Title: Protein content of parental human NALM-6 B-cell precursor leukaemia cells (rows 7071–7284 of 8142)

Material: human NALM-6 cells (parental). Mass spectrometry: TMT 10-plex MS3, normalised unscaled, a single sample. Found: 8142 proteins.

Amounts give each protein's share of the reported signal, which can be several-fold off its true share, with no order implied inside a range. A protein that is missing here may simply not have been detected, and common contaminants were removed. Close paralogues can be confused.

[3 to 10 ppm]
* ABCB1 – ATP-dependent translocase ABCB1 [P08183]
* ACTA1 – Actin, alpha skeletal muscle [P68133]
* ADAL – adenosine deaminase like [GENCDS_ENST00000562188.6]
* AGGF1 – Angiogenic factor with G patch and FHA domains 1 [Q8N302]
* AHSP – Alpha-hemoglobin-stabilizing protein [Q9NZD4]
* AJUBA – LIM domain-containing protein ajuba [Q96IF1]
* AKAP5 – A-kinase anchor protein 5 [P24588]
* AKIRIN2 – Akirin-2 [Q53H80]
* ANAPC16 – Anaphase-promoting complex subunit 16 [Q96DE5]
* ANKRD12 – Ankyrin repeat domain-containing protein 12 [Q6UB98]
* ANKRD16 – Ankyrin repeat domain-containing protein 16 [Q6P6B7]
* APBA3 – Amyloid-beta A4 precursor protein-binding family A member 3 [O96018]
* ARAP3 – Arf-GAP with Rho-GAP domain, ANK repeat and PH domain-containing protein 3 [Q8WWN8]
* AREL1 – Apoptosis-resistant E3 ubiquitin protein ligase 1 [O15033]
* ARG2 – Arginase-2, mitochondrial [P78540]
* ARL13B – ADP-ribosylation factor-like protein 13B [Q3SXY8]
* ARMCX5 – Armadillo repeat-containing X-linked protein 5 [Q6P1M9]
* ATF1 – Cyclic AMP-dependent transcription factor ATF-1 [P18846]
* ATXN7L2 – Ataxin-7-like protein 2 [Q5T6C5]
* ATXN7L3 – Ataxin-7-like protein 3 [Q14CW9]
* B3GALT6 – Beta-1,3-galactosyltransferase 6 [Q96L58]
* BAD – Bcl2-associated agonist of cell death [Q92934]
* BBS4 – BBSome complex member BBS4 [Q96RK4]
* BCAR3 – Breast cancer anti-estrogen resistance protein 3 [O75815]
* BTBD7 – BTB/POZ domain-containing protein 7 [Q9P203]
* BTG1 – Protein BTG1 [P62324]
* C15orf38-AP3S2 – C15orf38-AP3S2 readthrough [GENCDS_ENST00000398333.7]
* C1GALT1 – Glycoprotein-N-acetylgalactosamine 3-beta-galactosyltransferase 1 [Q9NS00]
* C2orf76 – UPF0538 protein C2orf76 [Q3KRA6]
* C5orf15 – chromosome 5 open reading frame 15 [GENCDS_ENST00000231512.4]
* C9orf16 – chromosome 9 open reading frame 16 [GENCDS_ENST00000372994.1]
* CARD9 – Caspase recruitment domain-containing protein 9 [Q9H257]
* CASS4 – Cas scaffolding protein family member 4 [Q9NQ75]
* CCDC15 – Coiled-coil domain-containing protein 15 [Q0P6D6]
* CCDC85B – Coiled-coil domain-containing protein 85B [Q15834]
* CCDC85C – Coiled-coil domain-containing protein 85C [A6NKD9]
* CCNYL1 – Cyclin-Y-like protein 1 [Q8N7R7]
* CD58 – Lymphocyte function-associated antigen 3 [P19256]
* CD99L2 – CD99 antigen-like protein 2 [Q8TCZ2]
* CDK11A – Cyclin-dependent kinase 11A [Q9UQ88]
* CELSR2 – Cadherin EGF LAG seven-pass G-type receptor 2 [Q9HCU4]
* CFAP97 – Cilia- and flagella-associated protein 97 [Q9P2B7]
* CHMP4A – Charged multivesicular body protein 4a [Q9BY43]
* CNEP1R1 – Nuclear envelope phosphatase-regulatory subunit 1 [Q8N9A8]
* COCH – Cochlin [O43405]
* CPEB4 – Cytoplasmic polyadenylation element-binding protein 4 [Q17RY0]
* CRCP – DNA-directed RNA polymerase III subunit RPC9 [O75575]
* CSNK1G2 – Casein kinase I isoform gamma-2 [P78368]
* CTBS – Di-N-acetylchitobiase [Q01459]
* CTNNBIP1 – Beta-catenin-interacting protein 1 [Q9NSA3]
* CYB5R2 – NADH-cytochrome b5 reductase 2 [Q6BCY4]
* DENND2D – DENN domain-containing protein 2D [Q9H6A0]
* DNAH9 – Dynein axonemal heavy chain 9 [Q9NYC9]
* DTNB – Dystrobrevin beta [O60941]
* E2F2 – Transcription factor E2F2 [Q14209]
* ECHDC3 – Enoyl-CoA hydratase domain-containing protein 3, mitochondrial [Q96DC8]
* EME1 – Structure-specific endonuclease subunit EME1 [Q96AY2]
* ERN1 – Serine/threonine-protein kinase/endoribonuclease IRE1 [O75460]
* ETAA1 – Ewing's tumor-associated antigen 1 [Q9NY74]
* EVI5L – EVI5-like protein [Q96CN4]
* FAM213B – family with sequence similarity 213 member B [GENCDS_ENST00000444521.6]
* FCHSD1 – F-BAR and double SH3 domains protein 1 [Q86WN1]
* FGD4 – FYVE, RhoGEF and PH domain-containing protein 4 [Q96M96]
* FLYWCH1 – FLYWCH-type zinc finger-containing protein 1 [Q4VC44]
* FRMD8 – FERM domain-containing protein 8 [Q9BZ67]
* GEMIN7 – Gem-associated protein 7 [Q9H840]
* GLB1L2 – Beta-galactosidase-1-like protein 2 [Q8IW92]
* GLUD2 – Glutamate dehydrogenase 2, mitochondrial [P49448]
* GNAQ – Guanine nucleotide-binding protein G(q) subunit alpha [P50148]
* GNPTG – N-acetylglucosamine-1-phosphotransferase subunit gamma [Q9UJJ9]
* GOLGA1 – Golgin subfamily A member 1 [Q92805]
* GORASP1 – Golgi reassembly-stacking protein 1 [Q9BQQ3]
* GPAT3 – Glycerol-3-phosphate acyltransferase 3 [Q53EU6]
* GUCD1 – Protein GUCD1 [Q96NT3]
* GULP1 – PTB domain-containing engulfment adapter protein 1 [Q9UBP9]
* ICMT – Protein-S-isoprenylcysteine O-methyltransferase [O60725]
* IMMT – MICOS complex subunit MIC60 [Q16891]
* INO80D – INO80 complex subunit D [Q53TQ3]
* INPP5A – Inositol polyphosphate-5-phosphatase A [Q14642]
* ITGB1BP1 – Integrin beta-1-binding protein 1 [O14713]
* JOSD1 – Josephin-1 [Q15040]
* KATNBL1 – KATNB1-like protein 1 [Q9H079]
* KCTD20 – BTB/POZ domain-containing protein KCTD20 [Q7Z5Y7]
* KDM6B – Lysine-specific demethylase 6B [O15054]
* KLHL22 – Kelch-like protein 22 [Q53GT1]
* KLHL42 – Kelch-like protein 42 [Q9P2K6]
* LAMP2 – Lysosome-associated membrane glycoprotein 2 [P13473]
* LARP1B – La-related protein 1B [Q659C4]
* LIMK1 – LIM domain kinase 1 [P53667]
* LMBR1 – Limb region 1 protein homolog [Q8WVP7]
* LMBRD1 – Lysosomal cobalamin transport escort protein LMBD1 [Q9NUN5]
* LMO4 – LIM domain transcription factor LMO4 [P61968]
* LRRC15 – Leucine-rich repeat-containing protein 15 [Q8TF66]
* LTBP4 – Latent-transforming growth factor beta-binding protein 4 [Q8N2S1]
* LYSMD1 – LysM and putative peptidoglycan-binding domain-containing protein 1 [Q96S90]
* MAGEA3 – Melanoma-associated antigen 3 [P43357]
* MAML1 – Mastermind-like protein 1 [Q92585]
* MANEAL – Glycoprotein endo-alpha-1,2-mannosidase-like protein [Q5VSG8]
* MDM2 – E3 ubiquitin-protein ligase Mdm2 [Q00987]
* MEIS1 – Homeobox protein Meis1 [O00470]
* METAP1D – Methionine aminopeptidase 1D, mitochondrial [Q6UB28]
* MIER2 – Mesoderm induction early response protein 2 [Q8N344]
* MKNK2 – MAP kinase-interacting serine/threonine-protein kinase 2 [Q9HBH9]
* MMACHC – Cyanocobalamin reductase / alkylcobalamin dealkylase [Q9Y4U1]
* MPDU1 – Mannose-P-dolichol utilization defect 1 protein [O75352]
* MPND – MPN domain-containing protein [Q8N594]
* MRPS33 – Small ribosomal subunit protein mS33 [Q9Y291]
* MSANTD2 – Myb/SANT-like DNA-binding domain-containing protein 2 [Q6P1R3]
* MT-ND1 – NADH-ubiquinone oxidoreductase chain 1 [P03886]
* MYH7 – Myosin-7 [P12883]
* MYNN – Myoneurin [Q9NPC7]
* NAIF1 – Nuclear apoptosis-inducing factor 1 [Q69YI7]
* NCBP2-AS2 – NCBP2 antisense RNA 2 (head to head) [GENCDS_ENST00000602845.1]
* NEBL – Nebulette [O76041]
* NFATC1 – Nuclear factor of activated T-cells, cytoplasmic 1 [O95644]
* NHSL1 – NHS-like protein 1 [Q5SYE7]
* NOL3 – Nucleolar protein 3 [O60936]
* NPRL2 – GATOR1 complex protein NPRL2 [Q8WTW4]
* NPTN – Neuroplastin [Q9Y639]
* NUDT8 – Mitochondrial coenzyme A diphosphatase NUDT8 [Q8WV74]
* NUMBL – Numb-like protein [Q9Y6R0]
* NYNRIN – Protein NYNRIN [Q9P2P1]
* P2RX4 – P2X purinoceptor 4 [Q99571]
* PALM3 – Paralemmin-3 [A6NDB9]
* PDE8A – High affinity cAMP-specific and IBMX-insensitive 3',5'-cyclic phosphodiesterase 8A [O60658]
* PHACTR2 – Phosphatase and actin regulator 2 [O75167]
* PIGG – GPI ethanolamine phosphate transferase 2, catalytic subunit [Q5H8A4]
* PIGQ – Phosphatidylinositol N-acetylglucosaminyltransferase subunit Q [Q9BRB3]
* PIP4P2 – Type 2 phosphatidylinositol 4,5-bisphosphate 4-phosphatase [Q8N4L2]
* PKP2 – Plakophilin-2 [Q99959]
* PLEKHA4 – Pleckstrin homology domain-containing family A member 4 [Q9H4M7]
* PLEKHB2 – Pleckstrin homology domain-containing family B member 2 [Q96CS7]
* PLEKHH3 – Pleckstrin homology domain-containing family H member 3 [Q7Z736]
* POLL – DNA polymerase lambda [Q9UGP5]
* PPP1R12B – Protein phosphatase 1 regulatory subunit 12B [O60237]
* PTP4A1 – Protein tyrosine phosphatase type IVA 1 [Q93096]
* PTS – 6-pyruvoyl tetrahydrobiopterin synthase [Q03393]
* PTTG1IP – Pituitary tumor-transforming gene 1 protein-interacting protein [P53801]
* PYGO2 – Pygopus homolog 2 [Q9BRQ0]
* RASA4 – Ras GTPase-activating protein 4 [O43374]
* RBM41 – RNA-binding protein 41 [Q96IZ5]
* RBM48 – RNA-binding protein 48 [Q5RL73]
* RETREG1 – Reticulophagy regulator 1 [Q9H6L5]
* RGP1 – RAB6A-GEF complex partner protein 2 [Q92546]
* RGS12 – Regulator of G-protein signaling 12 [O14924]
* RNF41 – E3 ubiquitin-protein ligase NRDP1 [Q9H4P4]
* ROGDI – Protein rogdi homolog [Q9GZN7]
* ROMO1 – Reactive oxygen species modulator 1 [P60602]
* RUFY2 – RUN and FYVE domain-containing protein 2 [Q8WXA3]
* S100A16 – Protein S100-A16 [Q96FQ6]
* SAMD8 – Sphingomyelin synthase-related protein 1 [Q96LT4]
* SAPCD2 – Suppressor APC domain-containing protein 2 [Q86UD0]
* SELENOS – Selenoprotein S [Q9BQE4]
* SLC16A7 – Monocarboxylate transporter 2 [O60669]
* SLC25A37 – Mitoferrin-1 [Q9NYZ2]
* SLC25A44 – Solute carrier family 25 member 44 [Q96H78]
* SLC29A2 – Equilibrative nucleoside transporter 2 [Q14542]
* SLC35C1 – GDP-fucose transporter 1 [Q96A29]
* SLC35F6 – Solute carrier family 35 member F6 [Q8N357]
* SLC52A2 – Solute carrier family 52, riboflavin transporter, member 2 [Q9HAB3]
* SLC7A11 – Cystine/glutamate transporter [Q9UPY5]
* SLC8A1 – Sodium/calcium exchanger 1 [P32418]
* SLC9A1 – Sodium/hydrogen exchanger 1 [P19634]
* SMCR8 – Guanine nucleotide exchange protein SMCR8 [Q8TEV9]
* SMIM26 – Small integral membrane protein 26 [A0A096LP01]
* SNAPC2 – snRNA-activating protein complex subunit 2 [Q13487]
* SPPL2B – Signal peptide peptidase-like 2B [Q8TCT7]
* SPRTN – DNA-dependent metalloprotease SPRTN [Q9H040]
* SS18L1 – Calcium-responsive transactivator [O75177]
* SVBP – Small vasohibin-binding protein [Q8N300]
* SYNGR1 – Synaptogyrin-1 [O43759]
* TEP1 – Telomerase protein component 1 [Q99973]
* TFE3 – Transcription factor E3 [P19532]
* TICRR – Treslin [Q7Z2Z1]
* TM7SF3 – Transmembrane 7 superfamily member 3 [Q9NS93]
* TMEM41B – Transmembrane protein 41B [Q5BJD5]
* TMEM50A – Transmembrane protein 50A [O95807]
* TMEM50B – Transmembrane protein 50B [P56557]
* TMEM63C – Osmosensitive cation channel TMEM63C [Q9P1W3]
* TMTC4 – Protein O-mannosyl-transferase TMTC4 [Q5T4D3]
* TNFRSF10B – Tumor necrosis factor receptor superfamily member 10B [O14763]
* TNKS – Poly [ADP-ribose] polymerase tankyrase-1 [O95271]
* TNRC6C – Trinucleotide repeat-containing gene 6C protein [Q9HCJ0]
* TPK1 – Thiamine pyrophosphokinase 1 [Q9H3S4]
* TRAF5 – TNF receptor-associated factor 5 [O00463]
* TRAK1 – Trafficking kinesin-binding protein 1 [Q9UPV9]
* TTC12 – Tetratricopeptide repeat protein 12 [Q9H892]
* TUBAL3 – Tubulin alpha chain-like 3 [A6NHL2]
* TXNDC15 – Thioredoxin domain-containing protein 15 [Q96J42]
* TYW5 – tRNA wybutosine-synthesizing protein 5 [A2RUC4]
* UBXN2B – UBX domain-containing protein 2B [Q14CS0]
* UGCG – Ceramide glucosyltransferase [Q16739]
* UNC5B – Netrin receptor UNC5B [Q8IZJ1]
* UQCC3 – Ubiquinol-cytochrome-c reductase complex assembly factor 3 [Q6UW78]
* VMP1 – Vacuole membrane protein 1 [Q96GC9]
* WDR19 – WD repeat-containing protein 19 [Q8NEZ3]
* WDYHV1 – WDYHV motif containing 1 [GENCDS_ENST00000287387.6]
* WFS1 – Wolframin [O76024]
* WRB – tryptophan rich basic protein [GENCDS_ENST00000333781.9]
* YBEY – Endoribonuclease YbeY [P58557]
* ZBED4 – Zinc finger BED domain-containing protein 4 [O75132]
* ZBED5 – Zinc finger BED domain-containing protein 5 [Q49AG3]
* ZBTB44 – Zinc finger and BTB domain-containing protein 44 [Q8NCP5]
* ZBTB7B – Zinc finger and BTB domain-containing protein 7B [O15156]
* ZC4H2 – Zinc finger C4H2 domain-containing protein [Q9NQZ6]
* ZMAT3 – Zinc finger matrin-type protein 3 [Q9HA38]
* ZMIZ2 – Zinc finger MIZ domain-containing protein 2 [Q8NF64]
* ZMYM6 – Zinc finger MYM-type protein 6 [O95789]
* ZNF174 – Zinc finger protein 174 [Q15697]
* ZNF282 – Zinc finger protein 282 [Q9UDV7]
* ZNF45 – Zinc finger protein 45 [Q02386]
* ZNF518A – Zinc finger protein 518A [Q6AHZ1]
* ZNF616 – Zinc finger protein 616 [Q08AN1]
* ZSCAN29 – Zinc finger and SCAN domain-containing protein 29 [Q8IWY8]